== Tyrosine phosphoproteome of human SW620 colon cancer cells overexpressing Src versus mock-transduced cells ==

Src is a membrane-anchored non-receptor tyrosine kinase that phosphorylates many signalling, adhesion and trafficking proteins and is often deregulated in colon cancer. SW620 cells were retrovirally transduced with wild-type human Src or an empty vector. Tyrosine-phosphorylated peptides were enriched from whole-cell digests with an anti-phosphotyrosine antibody plus IMAC and quantified label-free.

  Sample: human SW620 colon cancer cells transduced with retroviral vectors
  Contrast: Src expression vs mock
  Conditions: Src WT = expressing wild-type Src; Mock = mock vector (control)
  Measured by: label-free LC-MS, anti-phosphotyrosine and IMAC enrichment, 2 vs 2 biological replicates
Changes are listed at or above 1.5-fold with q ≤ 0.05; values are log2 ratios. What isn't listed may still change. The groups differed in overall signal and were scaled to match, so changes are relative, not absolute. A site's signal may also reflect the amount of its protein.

Of 1239 phosphorylation sites compared, 23 were higher and 4 lower in “Src WT” than in “Mock”.

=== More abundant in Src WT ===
GPRC5A Y293 (Retinoic acid-induced protein 3) [Q8NFJ5]: +6.2, 2/2 agree; SRC Y187 (Proto-oncogene tyrosine-protein kinase Src) [P12931]: +6.0, 2/2 agree; PTTG1IP Y165 (Pituitary tumor-transforming gene 1 protein-interacting protein) [P53801]: +5.6, 2/2 agree; GPRC5A Y350 (Retinoic acid-induced protein 3) [Q8NFJ5]: +5.3, 2/2 agree; LAMP1 Y414 (Lysosome-associated membrane glycoprotein 1) [P11279]: +5.0, 2/2 agree; PA2G4 Y255 (Proliferation-associated protein 2G4) [Q9UQ80]: +5.0, 2/2 agree; TMEM106C Y40 (Transmembrane protein 106C) [Q9BVX2]: +4.7, 2/2 agree; LAMTOR1 Y138 (Ragulator complex protein LAMTOR1) [Q6IAA8]: +4.7, 2/2 agree; AGTRAP Y133 (Type-1 angiotensin II receptor-associated protein) [Q6RW13]: +3.8, 2/2 agree; GPRC5C Y324 (G-protein coupled receptor family C group 5 member C) [Q9NQ84]: +3.8, 2/2 agree; TGM2 Y369 (Protein-glutamine gamma-glutamyltransferase 2) [P21980]: +3.8, 2/2 agree; GPRC5A Y300 (Retinoic acid-induced protein 3) [Q8NFJ5]: +3.8, 2/2 agree; EIF3C Y881 (Eukaryotic translation initiation factor 3 subunit C) [Q99613]: +3.6, 2/2 agree; TKT Y275 (Transketolase) [P29401]: +3.0, 2/2 agree; FYN/SRC Y440 (Tyrosine-protein kinase Fyn) [P06241]: +3.0, 2/2 agree; GPRC5C Y387 (G-protein coupled receptor family C group 5 member C) [Q9NQ84]: +2.9, 2/2 agree; PTTG1IP Y174 (Pituitary tumor-transforming gene 1 protein-interacting protein) [P53801]: +2.9, 2/2 agree; OCIAD1 Y199 (OCIA domain-containing protein 1) [Q9NX40]: +2.8, 2/2 agree; EPS8 Y774 (Epidermal growth factor receptor kinase substrate 8) [Q12929]: +2.8, 2/2 agree; ANXA1 Y207 (Annexin A1) [P04083]: +2.8, 2/2 agree; VIM T63 (Vimentin) [P08670]: +2.7, 2/2 agree.
ACOT7 Y194 (Cytosolic acyl coenzyme A thioester hydrolase) [O00154]: +2.6, 2/2 agree; ENO1 Y44 (Alpha-enolase) [P06733]: +2.4, 2/2 agree.

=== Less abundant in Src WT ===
MAPK13 T185 (Mitogen-activated protein kinase 13) [O15264]: -5.2, 2/2 agree; LCK T499 (Non-specific protein-tyrosine kinase) [P06239]: -3.8, 2/2 agree; PKP4 Y469 (Plakophilin-4) [A0A0D9SF60]: -3.2, 2/2 agree; SHB Y246 (SH2 domain-containing adapter protein B) [Q15464]: -2.9, 2/2 agree.

The strongest increases fall on Src itself (Y187) and on membrane proteins such as GPRC5A, GPRC5C, PTTG1IP, LAMP1 and LAMTOR1. They also include a conserved kinase-domain tyrosine shared by Fyn and Src and known Src targets such as EPS8 and annexin A1. Overexpressed Src raises tyrosine phosphorylation broadly, so the few sites that appear lower may partly reflect that global shift and not true loss. The two replicates per condition appear to be technical repeat runs, not independent biological samples.